**Bri3bp (BRI3-binding protein) in Mus musculus**

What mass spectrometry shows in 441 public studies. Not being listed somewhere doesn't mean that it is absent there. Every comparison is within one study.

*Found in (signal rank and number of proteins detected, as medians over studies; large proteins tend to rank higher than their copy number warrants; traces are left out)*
• marginal zone B cells; rank 290 of 4900 (1 study)
• splenic marginal zone B cells; rank 290 of 4900 (1 study)
• IMG microglial cells; rank 440 of 7700 (2 studies, 280 to 600)
• forebrain excitatory neurons; rank 450 of 4700 (1 study)
• hematopoietic progenitor cells; rank 560 of 6600 (1 study)
• primary neurons; rank 740 of 9200 (1 study)
• pancreatic cancer cells; rank 680 of 7100 (1 study)
• Hepa 1-6 cells; rank 560 of 4500 (1 study)
• spinal cord macrophages; rank 810 of 8400 (1 study)
• liver-recruited macrophages; rank 660 of 4600 (1 study)
• cancer-associated fibroblasts; rank 720 of 5500 (1 study)
• Hoxb8-derived neutrophils; rank 630 of 3900 (1 study)
• Hoxb8 progenitor cells; rank 780 of 4800 (1 study)
• γδT17 cells; rank 890 of 6100 (1 study)
• cultured hippocampal neurons; rank 890 of 4400 (1 study)
• spleen B cells; rank 1000 of 5900 (2 studies, 720 to 1400)
• leukemia stem cells; rank 1100 of 6100 (2 studies, 570 to 1600)
• MEF cells; rank 1000 of 5100 (1 study)
• Neuro-2a cells; rank 1000 of 5200 (4 studies, 560 to 1900)
• MutuDC cells; rank 1200 of 6400 (1 study)
• lung neutrophils; rank 950 of 4200 (1 study)
• C2C12 cells; rank 1300 of 7200 (1 study)
• hippocampal CA pyramidal cell layer; rank 920 of 3800 (1 study)
• BV-2 cells; rank 1200 of 6200 (3 studies, 600 to 2600)
• bone marrow inflammatory monocytes; rank 1300 of 6700 (1 study)
• dentate gyrus granule cell layer; rank 990 of 3700 (1 study)
• BMA3.1A7 cells; rank 1200 of 5500 (1 study)
• left ventricle; rank 1200 of 4700 (4 studies, 640 to 2000)
• naive CD4+ T cells; rank 1100 of 3800 (3 studies, 1000 to 2100)
• cortex; rank 1100 of 4100 (2 studies, 960 to 1300)
• cardiac outflow tract; rank 1400 of 6200 (1 study)
• small intestine epithelium; rank 1300 of 4900 (1 study)
• RAW264.7 cells; rank 1300 of 5100 (4 studies, 560 to 1600)
• jejunum; rank 1600 of 7600 (2 studies, 1300 to 1900)
• embryonic cerebral cortex; rank 1400 of 6200 (2 studies, 1300 to 1600)
• right ventricle; rank 1300 of 4800 (2 studies, 660 to 2000)
• cerebellum; rank 1500 of 5500 (7 studies, 380 to 3800)
• heart; rank 1300 of 4600 (18 studies, middle half 890 to 2100)
• primary myoblasts; rank 1300 of 4100 (1 study)
• RAW264.7 cells (Mus musculus with Streptococcus suis); rank 1100 of 2800 (1 study)
• CD4+ T cells; rank 1700 of 7100 (5 studies, 1300 to 4100)
• hippocampal neurons; rank 1800 of 7300 (2 studies, 600 to 3000)
• alveolar macrophages; rank 1300 of 4000 (1 study)
• bone marrow; rank 1600 of 5800 (2 studies, 1600 to 1700)
• forearm bone; rank 1700 of 6400 (1 study)
• dorsal root ganglion; rank 1900 of 7900 (3 studies, 1600 to 3400)
• bone marrow-derived dendritic cells; rank 1300 of 3200 (1 study)
• N9 microglia; rank 1800 of 6300 (1 study)
• C2C12 myotubes; rank 1600 of 5300 (2 studies, 720 to 2500)
• femur; rank 1800 of 6200 (1 study)
• cortical neurons; rank 1600 of 5200 (8 studies, middle half 960 to 2300)
• immortalized bone marrow-derived macrophages; rank 1700 of 5700 (2 studies, 1700 to 1800)
• intestinal organoids; rank 1600 of 4600 (3 studies, 1000 to 1700)
• embryonic fibroblasts; rank 1800 of 6400 (19 studies, middle half 1500 to 2200)
• neural stem cells; rank 1800 of 6000 (2 studies, 1700 to 1900)
• pelvis; rank 1800 of 6100 (1 study)
• Pfa1 embryonic fibroblasts; rank 1000 of 1900 (1 study)
• Ba/F3 cells; rank 1700 of 5300 (2 studies, 1700 to 1800)
• Pfa1 cells; rank 1600 of 4100 (1 study)
• spinal cord; rank 1800 of 5300 (2 studies, 1600 to 2000)
• hypothalamus; rank 2000 of 6300 (5 studies, 930 to 4500)
• B cells; rank 2000 of 6000 (1 study)
• tenocytes; rank 2000 of 6200 (1 study)
• sperm; rank 1700 of 4200 (3 studies, 1500 to 1800)
• heart left ventricle; rank 1800 of 5000 (3 studies, 1100 to 2500)
• cerebral cortex; rank 2100 of 6500 (10 studies, middle half 1200 to 2600)
• calvarial osteoblasts; rank 1800 of 4800 (1 study)
• LM3 cells; rank 2000 of 5800 (1 study)
• CD8+ T cells; rank 2100 of 6700 (11 studies, middle half 1700 to 3400)
• thoracic aorta; rank 2400 of 7900 (1 study)
• heart infarct border zone; rank 1400 of 2900 (1 study)
• corpus callosum; rank 1800 of 4500 (1 study)
• brain; rank 2100 of 5900 (26 studies, middle half 1400 to 3000)
• brain endothelial cells; rank 1900 of 4900 (4 studies, 1400 to 2300)
• hepatocytes; rank 2000 of 5300 (4 studies, 1600 to 4900)
• spermatocytes; rank 2300 of 7000 (1 study)
• cardiomyocytes; rank 2100 of 5800 (2 studies, 400 to 3700)
• cortical cultures (Mus musculus with Human alphaherpesvirus 1); rank 1800 of 4100 (1 study)
• mixed forebrain culture; rank 1600 of 3300 (1 study)
• J774A.1 cells; rank 2200 of 5900 (1 study)
• muscle satellite cells; rank 1500 of 2700 (1 study)
• cortical cultures; rank 1900 of 4200 (1 study)
• peritoneal exudate cells; rank 2000 of 4700 (1 study)
• bone marrow monocytes; rank 1900 of 4100 (1 study)
• immortalized macrophages; rank 2000 of 4900 (1 study)
• pancreatic cancer organoids; rank 2100 of 5100 (1 study)
• EpH4 cells; rank 1200 of 1800 (1 study)
• cytotoxic T cells; rank 2400 of 6600 (5 studies, 1700 to 4500)
• sciatic nerve; rank 2500 of 7100 (2 studies, 2300 to 2700)
• intestinal epithelial cells; rank 2500 of 7300 (1 study)
• small intestine; rank 2400 of 6900 (1 study)
• T-cell blasts; rank 1900 of 4100 (1 study)
• retina; rank 2300 of 6100 (5 studies, 800 to 4100)
• activated B cells; rank 2600 of 7800 (2 studies, 1900 to 3400)
• microglia; rank 2400 of 6500 (6 studies, 680 to 3700)
• spleen; rank 2600 of 7500 (9 studies, middle half 2400 to 3200)
• hippocampus; rank 2100 of 4800 (26 studies, middle half 1800 to 2400)
• bone marrow neutrophils; rank 2000 of 4100 (2 studies, 1800 to 2100)
• brown adipose tissue; rank 2300 of 5600 (6 studies, 1900 to 3600)
• cultured microglia; rank 2600 of 7000 (1 study)
• blood myeloid cells; rank 2400 of 6000 (1 study)
• cortical GFP-negative cells; rank 2100 of 4700 (1 study)
• ileum; rank 2500 of 6100 (1 study)
• MPC3 cells; rank 1600 of 2500 (1 study)
• astrocytes; rank 2600 of 6800 (2 studies, 2100 to 3100)
• thymus; rank 2800 of 7900 (2 studies, 2300 to 3300)
• KP-1 cells; rank 1900 of 3600 (1 study)
• liver; rank 2400 of 5700 (47 studies, middle half 2100 to 3300)
• splenic red pulp macrophages; rank 2600 of 6400 (1 study)
• T cells; rank 2700 of 6800 (2 studies, 1700 to 3700)
• NIH-3T3 cells; rank 2300 of 4900 (5 studies, 2200 to 4100)
• pancreatic epithelial cells; rank 2500 of 5400 (1 study)
• striatum; rank 3000 of 7800 (3 studies, 2300 to 5100)
• blood progenitor cells; rank 3100 of 8300 (1 study)
• ovary; rank 2800 of 6900 (2 studies, 2600 to 3100)
• Th2 cells; rank 2900 of 7200 (2 studies, 1500 to 4200)
• AML cells; rank 2600 of 5600 (1 study)
• lens; rank 2000 of 3200 (1 study)
• naive CD8+ T cells; rank 2400 of 4700 (2 studies, 2200 to 2600)
• spermatogonia; rank 3000 of 7300 (1 study)
• intestine; rank 3100 of 7600 (3 studies, 900 to 3400)
• ventral tegmental area; rank 2100 of 3200 (1 study)
• 3T3-L1 adipocytes; rank 2000 of 3000 (1 study)
• cortico-hippocampal neurons; rank 2200 of 3800 (1 study)
• brainstem; rank 2600 of 5000 (2 studies, 1600 to 3500)
• neuroblastoma tumor; rank 3300 of 8200 (2 studies, 2400 to 4300)
• muscle stem cells; rank 3000 of 6900 (1 study)
• granulosa cells; rank 2100 of 3200 (1 study)
• small cell lung cancer cells; rank 2800 of 5700 (1 study)
• synovial fluid cells; rank 2100 of 3100 (1 study)
• fibroblasts; rank 3400 of 7900 (1 study)
• pre-B cells; rank 2100 of 3100 (1 study)
• CLU177 cells; rank 2400 of 4100 (1 study)
• colon epithelium (Mus musculus with Citrobacter rodentium); rank 3000 of 6300 (1 study)
• back skin; rank 2300 of 3600 (1 study)
• anterior presomitic mesoderm; rank 3300 of 7500 (1 study)
• proximal colon; rank 2900 of 5900 (1 study)
• neural retina; rank 3000 of 6200 (2 studies, 3000 to 3100)
• osteoclasts; rank 2300 of 3400 (1 study)
• Y1 cells; rank 2300 of 3400 (1 study)
• MH22a cells; rank 3100 of 6300 (1 study)
• pancreas; rank 3400 of 7400 (2 studies, 2200 to 4600)
• gastric epithelial cells; rank 2600 of 4400 (1 study)
• embryonic stem cells; rank 2900 of 5300 (15 studies, middle half 2400 to 3300)
• distal colon; rank 3000 of 6000 (1 study)
• KPK cells; rank 2400 of 3700 (1 study)
• pancreatic islets; rank 3600 of 8400 (3 studies, 3200 to 4000)
• testis; rank 3400 of 7200 (5 studies, 980 to 5100)
• somites; rank 3500 of 7500 (1 study)
• B16-F10 cells; rank 3500 of 7400 (1 study)
• colon; rank 3600 of 8200 (4 studies, 2400 to 4000)
• lung tumor; rank 3000 of 5500 (1 study)
• epididymal white adipose tissue; rank 3100 of 5900 (2 studies, 1900 to 4300)
• mIMCD3 cells; rank 3000 of 5400 (1 study)
• activated splenocytes; rank 2900 of 5000 (1 study)
• peritoneal mast cells; rank 2800 of 4700 (1 study)
• visceral adipose tissue; rank 3900 of 8700 (1 study)
• GT1-7 cells; rank 2700 of 4200 (1 study)
• AML12 cells; rank 3100 of 5600 (2 studies, 2400 to 3800)
• posterior presomitic mesoderm; rank 3600 of 7400 (1 study)
• head; rank 3200 of 5800 (1 study)
• lung fibroblasts; rank 3500 of 7100 (1 study)
• activated CD4+ T cells; rank 2900 of 4600 (2 studies, 2700 to 3000)
• bone marrow-derived macrophages; rank 3300 of 6300 (6 studies, 2200 to 5100)
• kidney; rank 3500 of 7100 (8 studies, middle half 2900 to 4200)
• nucleus accumbens; rank 3100 of 5400 (1 study)
• blastocyst; rank 2700 of 4200 (1 study)
• calvaria; rank 2900 of 4600 (1 study)
• colon epithelial cells; rank 2900 of 4700 (3 studies, 2700 to 3800)
• kidney tubules; rank 3300 of 6100 (2 studies, 2600 to 4100)
• Paneth cells; rank 2900 of 4600 (1 study)
• subcutaneous adipose tissue; rank 4000 of 8700 (1 study)
• LLC cells; rank 3200 of 5500 (1 study)
• bone marrow pro/pre-B cells; rank 2800 of 4200 (1 study)
• diaphragm; rank 3400 of 6100 (1 study)
• round spermatids; rank 3400 of 6100 (2 studies, 2700 to 4100)
• B16 cells; rank 3300 of 5600 (1 study)
• skin fibroblasts; rank 3200 of 5400 (1 study)
• primary hepatocytes; rank 3100 of 4900 (2 studies, 2800 to 3500)
• spinal cord stem cell cultures; rank 3100 of 4900 (1 study)
• lung; rank 3900 of 7100 (4 studies, 3400 to 4300)
• aorta; rank 3200 of 4800 (1 study)
• embryo; rank 3500 of 5700 (1 study)
• cortical neurons (Mus musculus with West Nile virus); rank 3200 of 4800 (1 study)
• subcutaneous white adipose tissue; rank 3900 of 6900 (2 studies, 3400 to 4300)
• adipose tissue; rank 3900 of 6500 (1 study)
• podocytes; rank 4100 of 7400 (1 study)
• lymph node T cells; rank 4100 of 7000 (1 study)
• paw skin; rank 4100 of 6900 (2 studies, 3600 to 4500)
• pericytes; rank 3500 of 5000 (1 study)
• thalamus; rank 4600 of 8800 (1 study)
• gastruloids; rank 3500 of 5000 (1 study)
• gonadal white adipocytes; rank 4400 of 7600 (1 study)
• mast cells; rank 4100 of 6600 (1 study)
• cortical astrocytes; rank 4200 of 6500 (1 study)
• prefrontal cortex; rank 4100 of 6200 (3 studies, 2000 to 4500)
• skeletal muscle; rank 4700 of 7500 (2 studies, 4300 to 5200)
• hippocampal graft (Homo sapiens with Mus musculus); rank 4900 of 7600 (1 study)
• hepatoma cells; rank 5600 of 8600 (1 study)

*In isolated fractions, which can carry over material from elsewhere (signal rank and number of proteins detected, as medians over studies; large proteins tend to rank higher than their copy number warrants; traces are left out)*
• testis, extracellular vesicles; rank 120 of 500 (1 study)
• bone marrow, membranes; rank 510 of 8500 (1 study)
• brain, extracellular vesicles; rank 440 of 3700 (1 study)
• heart, membranes; rank 380 of 2700 (1 study)
• J774 macrophages, light membranes; rank 500 of 3100 (1 study)
• cerebral cortex, synaptoneurosomes; rank 510 of 2300 (1 study)
• brown adipocytes, mitochondria; rank 620 of 3200 (1 study)
• mesothelial cells, membranes; rank 920 of 6000 (1 study)
• brain, pericentric heterochromatin; rank 700 of 2800 (1 study)
• cortical neuron soma, soma; rank 1000 of 5800 (1 study)
• hepatic stellate cells, membranes; rank 910 of 3900 (1 study)
• small intestinal epithelial cells, membranes; rank 1200 of 6400 (1 study)
• C2C12 cells, cytoplasm; rank 1300 of 6900 (1 study)
• E0771 LM2 cells, plasma membrane; rank 940 of 3300 (1 study)
• hippocampus, synaptosomes; rank 1600 of 8100 (1 study)
• cerebral cortex, synaptosomes; rank 2000 of 8100 (1 study)
• striatum, synaptosomes; rank 2000 of 7800 (1 study)
• brain microvessels, microvascular fragments; rank 2500 of 9100 (1 study)

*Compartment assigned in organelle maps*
• endoplasmic reticulum (UniProt gives mitochondrion); cortical neurons, primary neurons
• endoplasmic reticulum and golgi apparatus (UniProt gives mitochondrion); E14TG2a cells

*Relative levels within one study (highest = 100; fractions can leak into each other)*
• BV-2 cells 100, microglia 85, cultured microglia 8
• brain 100, liver 62, kidney 43
• dorsal spinal cord 100, dorsal root ganglion 64, paw skin 24, sciatic nerve 9
• fractions of neural stem cells: nucleus 100, whole 54, cytosol 11
• fractions of 4T1 cells: blebbisomes 100, 2800 g pellet 78, motile vesicles 77, large extracellular vesicles 28, down to small extracellular vesicles 5

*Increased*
• blastocysts from C57BL/6J female x PWK/PhJ male mice, cultured in vitro from 8-cell embryos vs full-grown oocytes of C57BL/6J female mice | blastocyst vs full-grown oocyte | quantified only in Blastocyst (n=2)
• primary CD4+ T cells from mice transduced with an empty vector | CD3/CD28 activation for 48 h vs non-stimulated, empty vector | 1.5-fold (n=4)
• mouse embryonic fibroblasts and early iPSC colonies during reprogramming with Yamanaka factors | CYLD-deficient vs wild-type, day 4 of reprogramming | 1.9-fold (n=3)
• medium conditioned for 24 h by gonadal white adipose tissue adipocytes from high-fat-diet-fed mice | medium from Atg7 knockout adipocytes vs medium from wild type adipocytes, both on high-fat diet | 1.6-fold (n=4)
• neutrophils differentiated from mouse Hoxb8 cells for 4 days vs mouse Hoxb8 cell-derived progenitors, before differentiation | day 4 neutrophils vs day 0 progenitors, control cells | 1.5-fold (n=3)
• immortalized bone-marrow-derived macrophages from mice | Pam3CSK4 (100 ng/mL, 6 h) vs untreated | 2.7-fold (n=3)
• cytoplasmic fraction of livers from 3-month-old C57BL/6 mice | hepatocyte-specific Atg7 knockout vs control | 2-fold
• lung tissue of mice | bleomycin vs saline, in Vcan heterozygous mice | 1.8-fold (n=3)
• cultured primary mouse mast cells | IgE and IL-4 vs untreated | 1.6-fold (n=4)
• matrix vesicles isolated from extracellular matrix of MC3T3-E1 mouse osteoblast cultures | day 21 vs day 7 of osteogenic differentiation | 3-fold (n=3)
• CD11b-positive microglia isolated from cerebrum of mice | APP NL-G-F knock-in vs wild type, 12 months old | 1.7-fold (n=3)
• polysome fraction from neocortex of CD-1 mice | E17 vs E15.5 | 1.6-fold (n=3)
• mouse NIH/3T3 fibroblasts | cycloheximide vs control | 1.6-fold (n=4)
• pancreatic islets of female mice | beta-cell Vps41 knockout vs floxed control | 1.7-fold (n=3)
• synaptic membrane fraction from striatum of mice | glutamatergic neuron-specific Fbxo7 knockout vs wild type | 2.4-fold (n=3)

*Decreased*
• adipocyte-derived extracellular vesicles from epididymal white adipose tissue of male C57BL/6J mice, isolated by ultracentrifugation | obese vs lean mice, ultracentrifugation-isolated AdEVs | 1.8-fold (n=4)
• splenic CD23+ B cells from mice, purified and stimulated in vitro | TLR9 ligand added vs none, in wild-type B cells stimulated with anti-IgM and anti-CD40 | 1.3-fold (n=4)
• B cells purified from lymph nodes of adult C57BL/6 mice | anti-IgM + IL-4 (40 h) vs naive | 1.5-fold (n=3)
• brown adipose tissue of mice | Emc3 knockout vs floxed control | 1.6-fold (n=3)
• mouse C3H10T1/2 cells | Acly shRNA knockdown vs control | 1.8-fold (n=3)
• mouse embryonic fibroblasts | 1.5 mM IMT (48 h) vs untreated control | 2.3-fold (n=4)
• mouse embryonic stem cell-derived gastruloids | 72 h vs 0 h | 1.7-fold (n=3)
• heart tissue of mice | heterozygous Chchd10 mutant knock-in vs wild type | 1.6-fold (n=4)
• NP-40 soluble fraction of left ventricles of 14-17 week old mice | Rbm20 P635L knock-in vs wild type | 1.8-fold (n=6)
• NP-40 soluble fraction of left ventricles of 14-17 week old mice | Rbm20 R636Q knock-in vs wild type | 1.6-fold (n=6)
• kidney of C57BL/6J mice | 4 weeks vs 1 week of age | 1.6-fold (n=10)
• kidney of adult male C57BL/6 mice | sepsis-associated acute kidney injury vs sepsis without kidney injury, both 24 h after LPS | 1.6-fold (n=6)
• liver of mice | high-fat diet vs normal chow diet | 2.2-fold (n=8)
• allograft tumors of mouse melanoma cells grown in C57BL/6 mice | Ndufs4 knockout vs non-targeting control | 1.5-fold (n=4)
• mouse MH22a hepatoma cells | tirapazamine-resistant subline (kept in 5 µM tirapazamine) vs parental line | 1.3-fold (n=3)
• primary hepatocytes isolated from liver of adult male C57BL/6NTac mice and 2D-cultured vs liver of adult male C57BL/6NTac mice | 24 h 2D culture of primary hepatocytes vs whole liver | 2.2-fold (n=8)
• right ventricle of mice | Pkp2 conditional knockout vs control | 1.5-fold (n=5)
• sciatic nerve of C57BL/6J mice | 14-week-old vs 4-week-old females | 1.9-fold (n=3)
• testes of adult mice | Mov10l1 conditional knockout vs littermate control | 1.8-fold (n=5)

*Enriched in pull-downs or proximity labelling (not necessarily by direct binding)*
• RNA-bound peptides from brain cells of 12-week-old wild-type and R6/2 Huntington's disease model mice | UV cross-linked vs non-cross-linked, wild type | 4.2-fold (n=5)
• acyl-biotin exchange pull-downs from immortalized mouse bone marrow-derived macrophages | hydroxylamine-treated vs no-hydroxylamine control, untreated cells | quantified only in untreated HA+ (n=3)
• acyl-biotin exchange pull-downs from immortalized mouse bone marrow-derived macrophages | hydroxylamine-treated vs no-hydroxylamine control, LPS-stimulated cells | quantified only in LPS HA+ (n=3)

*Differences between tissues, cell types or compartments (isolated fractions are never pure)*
• extracellular vesicles from mouse 4T1 breast cancer cells | MoVes vs small EVs | 18-fold higher (n=3)
• extracellular vesicles from mouse 4T1 breast cancer cells | MoVes vs large EVs | 2.3-fold higher (n=3)
• Mus musculus | dorsal spinal cord vs dorsal root ganglia | 1.6-fold higher (n=6)
• FACS-sorted cells from mouse embryonic stem cell-derived gastruloids | BFP-positive vs reporter-negative cells | 1.9-fold lower (n=3)
• FACS-sorted cells from mouse embryonic stem cell-derived gastruloids | GFP-positive vs reporter-negative cells | 1.7-fold lower (n=3)
• Mus musculus | kidney vs brain | 2.4-fold lower (n=2)
• Mus musculus nuclear extract | kidney vs liver, ZT4 | 2.1-fold lower (n=3)
• Mus musculus nuclear extract | kidney vs liver, ZT7 | 2.7-fold lower (n=3)
• Mus musculus | liver vs brain | 1.6-fold lower (n=2)
• Mus musculus nuclear extract | lung vs liver, ZT7 | 2.2-fold lower (n=3)
• mouse neural stem cells | nucleus vs whole cell input | 1.8-fold higher (n=4)
• mouse neural stem cells | nucleus vs cytosol | 9-fold higher (n=4)
• Mus musculus | sorted mast cells vs total peritoneal exudate cells | 1.9-fold lower (n=6)
• Mus musculus T-cell blasts | TIS vs parental cell lysate | quantified only in CD4 T cells (n=3)
• Mus musculus | thymus vs spleen | 2.1-fold lower (n=3)

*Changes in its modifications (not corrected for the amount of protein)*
• S250 phosphorylation (Q8BXV2): mouse Ba/F3 pro-B cells expressing JAK2 | JAK2 V617F vs wild-type JAK2, both untreated | 2.5-fold lower (n=4)
• S250 phosphorylation (Q8BXV2): mouse Ba/F3 pro-B cells expressing JAK2 | ruxolitinib and EPO vs EPO alone, wild-type JAK2 | 1.8-fold lower (n=4)
• S250 phosphorylation (Q8BXV2): ULK1/ULK2 double knockout mouse embryonic fibroblasts | human ULK1 re-expression vs vector control, both starved in HBSS | 6.4-fold higher (n=5)
• S250 phosphorylation (Q8BXV2): quiescent primary lung fibroblasts from mice, grown to confluence in culture | 450 mOsm/l medium vs 350 mOsm/l control, both at 37 °C | 2.9-fold lower (n=2)
• S250 phosphorylation (Q8BXV2): quiescent primary lung fibroblasts from mice, grown to confluence in culture | 32 °C vs 37 °C, both in 350 mOsm/l medium | 2-fold lower (n=2)
• S51 phosphorylation (Q8BXV2): hippocampus of adult male C57BL/6N mice | pilocarpine-induced status epilepticus vs mock treatment, both 24 h after, diazepam given to both | 2.2-fold higher (n=4)
• S58 phosphorylation (Q8BXV2): hippocampus of adult male C57BL/6N mice | pilocarpine-induced status epilepticus vs mock treatment, both 24 h after, diazepam given to both | 1.5-fold higher (n=4)